CUGBP Elav-like family member 1 (CELF1) in Sus scrofa

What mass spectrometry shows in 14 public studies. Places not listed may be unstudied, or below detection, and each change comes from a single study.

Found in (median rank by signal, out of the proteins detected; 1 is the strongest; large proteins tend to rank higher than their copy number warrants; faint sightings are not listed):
* pancreatic ductal organoids [rank 1600 of 8300 (1 study)]
* liver [rank 1400 of 5600 (1 study)]
* pancreas [rank 2000 of 6500 (2 studies, 1900 to 2100)]
* granulosa cells [rank 1600 of 3700 (2 studies, 1100 to 2100)]
* longissimus dorsi muscle [rank 2000 of 5100 (1 study)]
* endometrium [rank 2100 of 5100 (1 study)]
* IPEC-J2 cells [rank 1300 of 2000 (1 study)]
* IPEC-J2 cells (Sus scrofa with Salmonella enterica) [rank 1400 of 2100 (1 study)]
* anterior pituitary cells [rank 2500 of 6400 (1 study)]
* lung [rank 2400 of 4600 (1 study)]
* cerebral cortex [rank 2800 of 4600 (1 study)]
* right atrium [rank 3000 of 5200 (1 study)]
* left atrium [rank 3200 of 5200 (1 study)]
* pituitary gland [rank 3700 of 6400 (1 study)]
* caudate nucleus [rank 3400 of 5100 (1 study)]

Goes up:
* longissimus dorsi muscle of small-body Lijiang pigs | 6 months vs 0 months old, small-body Lijiang pigs | 1.7-fold (n=3)